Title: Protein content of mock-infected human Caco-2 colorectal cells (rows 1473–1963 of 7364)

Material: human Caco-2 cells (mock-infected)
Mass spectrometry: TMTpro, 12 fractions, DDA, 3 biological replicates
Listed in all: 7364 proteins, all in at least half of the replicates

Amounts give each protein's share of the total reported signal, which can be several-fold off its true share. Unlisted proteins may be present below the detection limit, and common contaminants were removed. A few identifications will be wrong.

rank	gene	accession	abundance (%)
1473	UBE2Z	Q9H832	0.013
1474	YAP1	P46937	0.013
1475	ME2	P23368	0.013
1476	IVD	P26440	0.013
1477	CSTB	P04080	0.013
1478	ZPR1	O75312	0.013
1479	NAA10	P41227	0.013
1480	TUBB2A	Q13885	0.013
1481	SLK	Q9H2G2	0.013
1482	ALDH3A2	P51648	0.013
1483	G3BP2	Q9UN86	0.013
1484	GOLGA4	Q13439	0.013
1485	ATAD3B	Q5T9A4	0.013
1486	GLS	O94925	0.013
1487	SAMM50	Q9Y512	0.013
1488	ANK3	Q12955	0.013
1489	SCAF11	Q99590	0.013
1490	ACSF2	Q96CM8	0.013
1491	VRK1	Q99986	0.013
1492	TOR1AIP1	Q5JTV8	0.013
1493	HMGB3	O15347	0.013
1494	TCEA1	P23193	0.013
1495	WDR75	Q8IWA0	0.013
1496	SNCA	P37840	0.013
1497	APOBEC3B	Q9UH17	0.013
1498	PFN2	P35080	0.013
1499	TM9SF4	Q92544	0.013
1500	NLRP2	Q9NX02	0.013
1501	SMAP	O00193	0.013
1502	PABPN1	Q86U42	0.013
1503	SQLE	Q14534	0.013
1504	PURA	Q00577	0.013
1505	M6PR	P20645	0.013
1506	AK2	P54819	0.013
1507	NUTF2	P61970	0.013
1508	SNX27	Q96L92	0.013
1509	ALDH4A1	P30038	0.013
1510	GNPAT	O15228	0.013
1511	SKIC8	Q9GZS3	0.013
1512	EMC7	Q9NPA0	0.013
1513	UTP4	Q969X6	0.013
1514	SCRIB	Q14160	0.013
1515	H2AC6	Q93077	0.013
1516	ARL6IP1	Q15041	0.013
1517	GNS	P15586	0.013
1518	PTPN11	Q06124	0.013
1519	RAP1B	P61224	0.013
1520	NDUFS3	O75489	0.013
1521	POLDIP2	Q9Y2S7	0.013
1522	BAIAP2L1	Q9UHR4	0.013
1523	GALK1	P51570	0.013
1524	SPCS1	Q9Y6A9	0.013
1525	IL18	Q14116	0.013
1526	MRPS9	P82933	0.013
1527	ALDH5A1	P51649	0.013
1528	ARL8B	Q9NVJ2	0.013
1529	TM9SF3	Q9HD45	0.013
1530	MAD2L1	Q13257	0.013
1531	TOMM20	Q15388	0.013
1532	AQR	O60306	0.013
1533	PRPF31	Q8WWY3	0.013
1534	DNAJC9	Q8WXX5	0.013
1535	DAG1	Q14118	0.013
1536	GRHPR	Q9UBQ7	0.013
1537	RBX1	P62877	0.013
1538	TRA2A	Q13595	0.013
1539	ARFGEF2	Q9Y6D5	0.013
1540	SSR4	P51571	0.013
1541	LYPLA2	O95372	0.013
1542	STK24	Q9Y6E0	0.013
1543	HNRNPLL	Q8WVV9	0.013
1544	HDAC1	Q13547	0.013
1545	PPP1R8	Q12972	0.013
1546	PRKAG1	P54619	0.013
1547	ELAC2	Q9BQ52	0.013
1548	ARF5	P84085	0.013
1549	IWS1	Q96ST2	0.013
1550	ARFGAP2	Q8N6H7	0.013
1551	FAM162A	Q96A26	0.013
1552	NDUFA6	P56556	0.013
1553	POF1B	Q8WVV4	0.013
1554	DCDC2	Q9UHG0	0.013
1555	CRK	P46108	0.013
1556	EEF1E1	O43324	0.012
1557	MAOB	P27338	0.012
1558	USP9X	Q93008	0.012
1559	MTAP	Q13126	0.012
1560	ACSL1	P33121	0.012
1561	NAXE	Q8NCW5	0.012
1562	PAPSS1	O43252	0.012
1563	PLRG1	O43660	0.012
1564	KIF2A	O00139	0.012
1565	THBS1	P07996	0.012
1566	RIDA	P52758	0.012
1567	PDCD5	O14737	0.012
1568	COIL	P38432	0.012
1569	HGD	Q93099	0.012
1570	FBXO2	Q9UK22	0.012
1571	SVIL	O95425	0.012
1572	TNPO3	Q9Y5L0	0.012
1573	SDF4	Q9BRK5	0.012
1574	GSTK1	Q9Y2Q3	0.012
1575	ATP2B1	P20020	0.012
1576	OCIAD1	Q9NX40	0.012
1577	CPOX	P36551	0.012
1578	SCYL1	Q96KG9	0.012
1579	CD55	P08174	0.012
1580	GRWD1	Q9BQ67	0.012
1581	RBBP4	Q09028	0.012
1582	DNM2	P50570	0.012
1583	GGH	Q92820	0.012
1584	FKBP2	P26885	0.012
1585	EFHD2	Q96C19	0.012
1586	PHF3	Q92576	0.012
1587	PPHLN1	Q8NEY8	0.012
1588	RNF20	Q5VTR2	0.012
1589	RFC2	P35250	0.012
1590	PTCD3	Q96EY7	0.012
1591	DNAJC13	O75165	0.012
1592	DSC2	Q02487	0.012
1593	NOC3L	Q8WTT2	0.012
1594	PSAT1	Q9Y617	0.012
1595	SEH1L	Q96EE3	0.012
1596	RBM8A	Q9Y5S9	0.012
1597	PPP1CA	P62136	0.012
1598	CHCHD2	Q9Y6H1	0.012
1599	RRM2	P31350	0.012
1600	DYNC1LI1	Q9Y6G9	0.012
1601	A1CF	Q9NQ94	0.012
1602	UNC45A	Q9H3U1	0.012
1603	PPWD1	Q96BP3	0.012
1604	RFC1	P35251	0.012
1605	SPINT2	O43291	0.012
1606	PNPO	Q9NVS9	0.012
1607	H3-3A	P84243	0.012
1608	HEXA	P06865	0.012
1609	MPHOSPH10	O00566	0.012
1610	LSM6	P62312	0.012
1611	KPNA3	O00505	0.012
1612	DST	Q03001	0.012
1613	DAZAP1	Q96EP5	0.012
1614	CENPV	Q7Z7K6	0.012
1615	LEMD3	Q9Y2U8	0.012
1616	ERLIN1	O75477	0.012
1617	HMOX2	P30519	0.012
1618	LARP4B	Q92615	0.012
1619	PDCD6	O75340	0.012
1620	BCAM	P50895	0.012
1621	TRMT6	Q9UJA5	0.012
1622	STAG2	Q8N3U4	0.012
1623	LNPEP	Q9UIQ6	0.012
1624	HDHD5	Q9BXW7	0.012
1625	PYCR2	Q96C36	0.012
1626	AK3	Q9UIJ7	0.012
1627	CARS1	P49589	0.012
1628	TIMM50	Q3ZCQ8	0.012
1629	RCL1	Q9Y2P8	0.012
1630	NOL6	Q9H6R4	0.012
1631	EIF6	P56537	0.012
1632	HCCS	P53701	0.012
1633	IKBIP	Q70UQ0	0.012
1634	ZC3H14	Q6PJT7	0.012
1635	CUL3	Q13618	0.012
1636	SGTA	O43765	0.012
1637	TMEM97	Q5BJF2	0.012
1638	PCK2	Q16822	0.012
1639	YBX1	P67809	0.012
1640	MTHFD1L	Q6UB35	0.012
1641	TBL3	Q12788	0.012
1642	TMEM109	Q9BVC6	0.012
1643	SNTB2	Q13425	0.012
1644	ERMP1	Q7Z2K6	0.012
1645	ERH	P84090	0.012
1646	MISP	Q8IVT2	0.012
1647	RNMT	O43148	0.012
1648	GOLGA3	Q08378	0.012
1649	ANLN	Q9NQW6	0.012
1650	AP1M2	Q9Y6Q5	0.012
1651	GTF3C4	Q9UKN8	0.012
1652	MRPS7	Q9Y2R9	0.012
1653	CD44	P16070	0.011
1654	NUDCD1	Q96RS6	0.011
1655	AIP	O00170	0.011
1656	NCLN	Q969V3	0.011
1657	FAF2	Q96CS3	0.011
1658	PYM1	Q9BRP8	0.011
1659	WDHD1	O75717	0.011
1660	DDX56	Q9NY93	0.011
1661	PPAN	Q9NQ55	0.011
1662	TRNT1	Q96Q11	0.011
1663	CHMP2A	O43633	0.011
1664	ARFIP1	P53367	0.011
1665	LIG1	P18858	0.011
1666	NUCB1	Q02818	0.011
1667	TLN2	Q9Y4G6	0.011
1668	ILKAP	Q9H0C8	0.011
1669	GNL1	P36915	0.011
1670	LEMD2	Q8NC56	0.011
1671	CCDC124	Q96CT7	0.011
1672	H2AZ2	Q71UI9	0.011
1673	RBM34	P42696	0.011
1674	COPS5	Q92905	0.011
1675	ALPP	P05187	0.011
1676	MRPL43	Q8N983	0.011
1677	STIM1	Q13586	0.011
1678	NTPCR	Q9BSD7	0.011
1679	NEDD8	Q15843	0.011
1680	MRPL15	Q9P015	0.011
1681	GET3	O43681	0.011
1682	OGFR	Q9NZT2	0.011
1683	PFAS	O15067	0.011
1684	MIA3	Q5JRA6	0.011
1685	PAFAH1B2	P68402	0.011
1686	NUP37	Q8NFH4	0.011
1687	MMS19	Q96T76	0.011
1688	RAD21	O60216	0.011
1689	OCLN	Q16625	0.011
1690	NUP88	Q99567	0.011
1691	ESRP1	Q6NXG1	0.011
1692	NCAPH	Q15003	0.011
1693	CHMP5	Q9NZZ3	0.011
1694	THEM6	Q8WUY1	0.011
1695	NUP43	Q8NFH3	0.011
1696	SRM	P19623	0.011
1697	CISD1	Q9NZ45	0.011
1698	NADK2	Q4G0N4	0.011
1699	ATP2C1	P98194	0.011
1700	MRPL37	Q9BZE1	0.011
1701	TSG101	Q99816	0.011
1702	LGALS3BP	Q08380	0.011
1703	SNRNP40	Q96DI7	0.011
1704	MOV10	Q9HCE1	0.011
1705	GOLGA2	Q08379	0.011
1706	RBM10	P98175	0.011
1707	DDX39B	Q13838	0.011
1708	GALM	Q96C23	0.011
1709	OXA1L	Q15070	0.011
1710	SRP9	P49458	0.011
1711	SERPINB6	P35237	0.011
1712	DRG2	P55039	0.011
1713	NDUFS6	O75380	0.011
1714	ATXN10	Q9UBB4	0.011
1715	BOP1	Q14137	0.011
1716	SMARCE1	Q969G3	0.011
1717	FOLR1	P15328	0.011
1718	MRPL16	Q9NX20	0.011
1719	HDGFL2	Q7Z4V5	0.011
1720	ARHGAP18	Q8N392	0.011
1721	GRSF1	Q12849	0.011
1722	H2AX	P16104	0.011
1723	FARP1	Q9Y4F1	0.011
1724	POLD1	P28340	0.011
1725	RHOG	P84095	0.011
1726	GATAD2A	Q86YP4	0.011
1727	MCCC1	Q96RQ3	0.011
1728	SUPV3L1	Q8IYB8	0.011
1729	MRPL11	Q9Y3B7	0.011
1730	LIG3	P49916	0.011
1731	MFAP1	P55081	0.011
1732	ATP13A1	Q9HD20	0.011
1733	REXO4	Q9GZR2	0.011
1734	H2BC26	Q8N257	0.011
1735	HLTF	Q14527	0.011
1736	SQOR	Q9Y6N5	0.011
1737	HIP1R	O75146	0.011
1738	DUSP3	P51452	0.011
1739	SETD3	Q86TU7	0.011
1740	PSMD9	O00233	0.011
1741	KIF4A	O95239	0.011
1742	CRKL	P46109	0.011
1743	AAMP	Q13685	0.011
1744	YME1L1	Q96TA2	0.011
1745	GTF2F2	P13984	0.011
1746	NUCB2	P80303	0.011
1747	LIMS1	P48059	0.011
1748	CHP1	Q99653	0.011
1749	GGCT	O75223	0.011
1750	NDUFB10	O96000	0.011
1751	IRF2BP2	Q7Z5L9	0.01
1752	PACSIN3	Q9UKS6	0.01
1753	ARID1A	O14497	0.01
1754	ECHDC1	Q9NTX5	0.01
1755	SRRM1	Q8IYB3	0.01
1756	SLC7A5	Q01650	0.01
1757	MRPL28	Q13084	0.01
1758	CYRIB	Q9NUQ9	0.01
1759	GSTA2	P09210	0.01
1760	TNS3	Q68CZ2	0.01
1761	HSPBP1	Q9NZL4	0.01
1762	PRRC2A	P48634	0.01
1763	BCCIP	Q9P287	0.01
1764	DCPS	Q96C86	0.01
1765	TMED4	Q7Z7H5	0.01
1766	LSM2	Q9Y333	0.01
1767	HTATSF1	O43719	0.01
1768	SH3GL1	Q99961	0.01
1769	PTBP3	O95758	0.01
1770	RRP15	Q9Y3B9	0.01
1771	TRIP10	Q15642	0.01
1772	ALG5	Q9Y673	0.01
1773	DNAJC2	Q99543	0.01
1774	RAB3GAP1	Q15042	0.01
1775	ARHGAP17	Q68EM7	0.01
1776	RHEB	Q15382	0.01
1777	CYB5R1	Q9UHQ9	0.01
1778	TRIP11	Q15643	0.01
1779	NXF1	Q9UBU9	0.01
1780	CTSC	P53634	0.01
1781	RAB8A	P61006	0.01
1782	CCNB1	P14635	0.01
1783	LYPLA1	O75608	0.01
1784	FNBP1L	Q5T0N5	0.01
1785	PRKCD	Q05655	0.01
1786	PAK1IP1	Q9NWT1	0.01
1787	PIR	O00625	0.01
1788	CDK11B	P21127	0.01
1789	CARM1	Q86X55	0.01
1790	NIPBL	Q6KC79	0.01
1791	MCMBP	Q9BTE3	0.01
1792	ARL1	P40616	0.01
1793	MRPL3	P09001	0.01
1794	DDAH2	O95865	0.01
1795	WDR33	Q9C0J8	0.01
1796	NAGK	Q9UJ70	0.01
1797	PAPOLA	P51003	0.01
1798	ACADM	P11310	0.01
1799	COPZ1	P61923	0.01
1800	CSTF2	P33240	0.01
1801	ATP6V1E1	P36543	0.01
1802	CAB39L	Q9H9S4	0.01
1803	THUMPD1	Q9NXG2	0.0099
1804	ASS1	P00966	0.0099
1805	TRAM1	Q15629	0.0099
1806	DNTTIP2	Q5QJE6	0.0099
1807	PTGES2	Q9H7Z7	0.0099
1808	PFKFB2	O60825	0.0099
1809	TIPRL	O75663	0.0099
1810	SLC25A10	Q9UBX3	0.0098
1811	RPL7L1	Q6DKI1	0.0098
1812	KPNA4	O00629	0.0098
1813	PARD6B	Q9BYG5	0.0098
1814	ROCK2	O75116	0.0098
1815	SNRPC	P09234	0.0098
1816	TRMT112	Q9UI30	0.0098
1817	HPDL	Q96IR7	0.0098
1818	SNF8	Q96H20	0.0098
1819	ATP6V1H	Q9UI12	0.0098
1820	DDX52	Q9Y2R4	0.0098
1821	HEBP2	Q9Y5Z4	0.0097
1822	BMS1	Q14692	0.0097
1823	TRIR	Q9BQ61	0.0097
1824	POGLUT3	Q7Z4H8	0.0097
1825	LYAR	Q9NX58	0.0097
1826	WDR43	Q15061	0.0097
1827	DHTKD1	Q96HY7	0.0097
1828	MYEF2	Q9P2K5	0.0097
1829	PLSCR1	O15162	0.0097
1830	TBCB	Q99426	0.0096
1831	EPB41L1	Q9H4G0	0.0096
1832	THOC3	Q96J01	0.0096
1833	STRN	O43815	0.0096
1834	DNAJC19	Q96DA6	0.0096
1835	HBS1L	Q9Y450	0.0096
1836	PELP1	Q8IZL8	0.0096
1837	ACY1	Q03154	0.0096
1838	ARL6IP5	O75915	0.0096
1839	PDCD4	Q53EL6	0.0095
1840	OXSR1	O95747	0.0095
1841	IGBP1	P78318	0.0095
1842	OPTN	Q96CV9	0.0095
1843	PWP2	Q15269	0.0095
1844	QDPR	P09417	0.0095
1845	QKI	Q96PU8	0.0095
1846	PTGR1	Q14914	0.0095
1847	OSBPL8	Q9BZF1	0.0095
1848	PLOD2	O00469	0.0095
1849	DNAJC10	Q8IXB1	0.0095
1850	INF2	Q27J81	0.0095
1851	ERBIN	Q96RT1	0.0095
1852	NCOA5	Q9HCD5	0.0095
1853	TSNAX	Q99598	0.0095
1854	NAPG	Q99747	0.0094
1855	SEC16A	O15027	0.0094
1856	SNX3	O60493	0.0094
1857	FECH	P22830	0.0094
1858	ATAD3A	Q9NVI7	0.0094
1859	TXNDC12	O95881	0.0094
1860	ST14	Q9Y5Y6	0.0094
1861	WDR5	P61964	0.0094
1862	EMC1	Q8N766	0.0094
1863	LSG1	Q9H089	0.0094
1864	MYO1E	Q12965	0.0094
1865	SLC44A2	Q8IWA5	0.0094
1866	PARVA	Q9NVD7	0.0094
1867	UBA3	Q8TBC4	0.0094
1868	CHTOP	Q9Y3Y2	0.0094
1869	FN3K	Q9H479	0.0094
1870	PPAT	Q06203	0.0094
1871	FAM107B	Q9H098	0.0094
1872	NPTN	Q9Y639	0.0094
1873	CNPY3	Q9BT09	0.0094
1874	EXOSC2	Q13868	0.0094
1875	PPP2R2A	P63151	0.0094
1876	P4HA2	O15460	0.0094
1877	MTCH1	Q9NZJ7	0.0094
1878	PTS	Q03393	0.0093
1879	MRPS34	P82930	0.0093
1880	NFU1	Q9UMS0	0.0093
1881	PRCP	P42785	0.0093
1882	NIPSNAP2	O75323	0.0093
1883	BLVRB	P30043	0.0093
1884	TMEM41B	Q5BJD5	0.0093
1885	MRPL38	Q96DV4	0.0093
1886	DDX41	Q9UJV9	0.0093
1887	ERGIC3	Q9Y282	0.0093
1888	LGALS4	P56470	0.0093
1889	NEU1	Q99519	0.0093
1890	DAD1	P61803	0.0093
1891	FIP1L1	Q6UN15	0.0093
1892	ARMCX3	Q9UH62	0.0092
1893	NOP14	P78316	0.0092
1894	SURF6	O75683	0.0092
1895	SLC4A1AP	Q9BWU0	0.0092
1896	UBAP2	Q5T6F2	0.0092
1897	DLGAP4	Q9Y2H0	0.0092
1898	PRPS2	P11908	0.0092
1899	LSR	Q86X29	0.0092
1900	SPTLC2	O15270	0.0092
1901	MRPS5	P82675	0.0092
1902	AHNAK2	Q8IVF2	0.0092
1903	VPS4B	O75351	0.0092
1904	CTBP2	P56545	0.0091
1905	TXNDC17	Q9BRA2	0.0091
1906	DNPEP	Q9ULA0	0.0091
1907	ATP6V1B2	P21281	0.0091
1908	CRNKL1	Q9BZJ0	0.0091
1909	NOL11	Q9H8H0	0.0091
1910	THOC5	Q13769	0.0091
1911	EIF1	P41567	0.0091
1912	MTHFD2	P13995	0.0091
1913	FAM98B	Q52LJ0	0.0091
1914	LZIC	Q8WZA0	0.0091
1915	PAIP1	Q9H074	0.0091
1916	ARF6	P62330	0.0091
1917	MAP2K1	Q02750	0.0091
1918	EMG1	Q92979	0.0091
1919	GNB2	P62879	0.0091
1920	NPC2	P61916	0.0091
1921	BLVRA	P53004	0.0091
1922	SUMF2	Q8NBJ7	0.009
1923	MAT2B	Q9NZL9	0.009
1924	DHX16	O60231	0.009
1925	SAFB2	Q14151	0.009
1926	ASH2L	Q9UBL3	0.009
1927	NCSTN	Q92542	0.009
1928	CPT2	P23786	0.009
1929	VPS25	Q9BRG1	0.009
1930	CCDC86	Q9H6F5	0.009
1931	CFL2	Q9Y281	0.009
1932	RRAS2	P62070	0.009
1933	TUBB3	Q13509	0.009
1934	PPT1	P50897	0.009
1935	TBL1XR1	Q9BZK7	0.009
1936	TTC1	Q99614	0.0089
1937	SNX12	Q9UMY4	0.0089
1938	CAMK2D	Q13557	0.0089
1939	NUP188	Q5SRE5	0.0089
1940	MRPS31	Q92665	0.0089
1941	NBAS	A2RRP1	0.0089
1942	PAF1	Q8N7H5	0.0089
1943	PBK	Q96KB5	0.0089
1944	UQCRH	P07919	0.0089
1945	FAU	P62861	0.0089
1946	MAGT1	Q9H0U3	0.0089
1947	TBCE	Q15813	0.0089
1948	MAVS	Q7Z434	0.0089
1949	PPFIBP1	Q86W92	0.0089
1950	GDI1	P31150	0.0089
1951	SRSF5	Q13243	0.0089
1952	PML	P29590	0.0089
1953	GTF2F1	P35269	0.0089
1954	ILVBL	A1L0T0	0.0089
1955	MRPS23	Q9Y3D9	0.0088
1956	RNF114	Q9Y508	0.0088
1957	GAR1	Q9NY12	0.0088
1958	ISY1	Q9ULR0	0.0088
1959	FAM136A	Q96C01	0.0088
1960	SQSTM1	Q13501	0.0088
1961	CMPK1	P30085	0.0088
1962	MFF	Q9GZY8	0.0088
1963	MRPL48	Q96GC5	0.0088